Title: ZNF674 Zinc finger protein 674, Homo sapiens [Q2M3X9]

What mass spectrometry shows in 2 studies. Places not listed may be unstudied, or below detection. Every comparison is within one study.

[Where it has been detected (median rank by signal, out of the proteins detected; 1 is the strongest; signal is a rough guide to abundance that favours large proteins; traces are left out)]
* decidua; #1300 of 1900 (1 study)

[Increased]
* ancestral SARS-CoV-2 (7 days) vs UV-inactivated ancestral virus — human Calu-3 lung adenocarcinoma cells — 1.4-fold (n=3)
* ancestral SARS-CoV-2 (7 days) vs not infected — human Calu-3 lung adenocarcinoma cells — 1.3-fold (n=3)
* alpha variant SARS-CoV-2 (7 days) vs not infected — human Calu-3 lung adenocarcinoma cells — 1.4-fold (n=3)